## UNC5C – Netrin receptor UNC5 in Gallus gallus

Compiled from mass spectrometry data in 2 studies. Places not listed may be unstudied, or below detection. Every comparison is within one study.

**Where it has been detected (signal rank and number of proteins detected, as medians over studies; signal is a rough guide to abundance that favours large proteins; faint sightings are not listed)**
- brain: rank 3400 of 6300 (1 study)

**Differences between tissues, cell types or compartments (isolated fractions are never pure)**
- Gallus gallus embryo cells | migrasomes (collagen) vs cell body | 3.2× higher (n=3)
- Gallus gallus embryo cells | migrasomes (trypsin) vs cell body | 2.7× higher (n=2)